# Rattus norvegicus Mrm1 (rRNA methyltransferase 1, mitochondrial) [D3ZK81]

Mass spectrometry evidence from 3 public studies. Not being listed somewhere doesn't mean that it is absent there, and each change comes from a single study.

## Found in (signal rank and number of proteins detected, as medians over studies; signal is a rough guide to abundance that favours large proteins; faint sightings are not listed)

NR8383 cells — rank 2100 of 6000 (1 study)
frontal cortex — rank 4600 of 6700 (1 study)
INS-1E cells — rank 6400 of 10000 (1 study)

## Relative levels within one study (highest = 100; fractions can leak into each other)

fractions of INS-1E cells: nucleus 100, membranes 68, whole 29

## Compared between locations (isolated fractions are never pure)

membrane fraction vs total lysate — Rattus norvegicus INS-1E cells — 1.8-fold higher (n=3)
nucleus vs total lysate — Rattus norvegicus INS-1E cells — 3.3-fold higher (n=3)